GDAP1, Ganglioside-induced differentiation-associated protein 1 in Macaca fascicularis [G7PC21]

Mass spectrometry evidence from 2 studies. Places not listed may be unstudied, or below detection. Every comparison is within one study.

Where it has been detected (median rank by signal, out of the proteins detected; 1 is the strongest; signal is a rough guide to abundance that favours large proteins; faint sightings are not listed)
- cerebral cortex [no. 560 of 5300 (1 study)]
- spinal cord [no. 800 of 5200 (1 study)]

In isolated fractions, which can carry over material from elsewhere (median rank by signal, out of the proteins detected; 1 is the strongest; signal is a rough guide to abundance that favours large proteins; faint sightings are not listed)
- cerebral cortex, synaptosomes [no. 760 of 7900 (1 study)]